== MLST8 (Target of rapamycin complex subunit LST8) in Macaca fascicularis [A0A2K5VVA9] ==

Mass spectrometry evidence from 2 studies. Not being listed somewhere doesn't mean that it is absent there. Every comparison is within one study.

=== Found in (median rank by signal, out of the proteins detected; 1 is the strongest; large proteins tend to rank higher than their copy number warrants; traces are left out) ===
- spinal cord [no. 2600 of 5200 (1 study)]
- cerebral cortex [no. 2800 of 5300 (1 study)]

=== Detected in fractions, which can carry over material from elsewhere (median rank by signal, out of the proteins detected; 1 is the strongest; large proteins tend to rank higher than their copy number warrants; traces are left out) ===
- cerebral cortex, synaptosomes [no. 1800 of 7900 (1 study)]